## Uncharacterized protein (VMP1), Gallus gallus

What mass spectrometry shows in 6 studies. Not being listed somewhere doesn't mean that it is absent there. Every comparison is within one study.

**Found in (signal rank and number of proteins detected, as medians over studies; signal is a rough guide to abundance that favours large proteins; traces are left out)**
chondrogenic micromass culture [no. 2100 of 5900 (1 study)]
midbrain [no. 2400 of 5800 (1 study)]
liver [no. 2300 of 5300 (1 study)]
brain [no. 2900 of 6300 (1 study)]
DT40 cells [no. 3400 of 6100 (1 study)]

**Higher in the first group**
day 15 vs day 1 of chondrogenic culture [chondrogenic micromass cultures from chicken embryonic limb bud chondroprogenitor cells]: 2.5× (n=3)

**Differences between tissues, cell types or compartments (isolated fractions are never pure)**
migrasomes (collagen) vs cell body [Gallus gallus embryo cells]: 1.9× higher (n=3)